TXNDC17 (Thioredoxin domain-containing protein 17), Macaca fascicularis

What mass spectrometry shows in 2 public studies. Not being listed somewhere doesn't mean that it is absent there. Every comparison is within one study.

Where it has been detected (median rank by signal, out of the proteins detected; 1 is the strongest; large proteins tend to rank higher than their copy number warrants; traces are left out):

• cerebral cortex: no. 1600 of 5300 (1 study)
• spinal cord: no. 1900 of 5200 (1 study)

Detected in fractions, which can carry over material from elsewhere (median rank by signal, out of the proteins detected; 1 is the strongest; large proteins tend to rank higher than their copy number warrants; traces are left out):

• cerebral cortex, synaptosomes: no. 1100 of 7900 (1 study)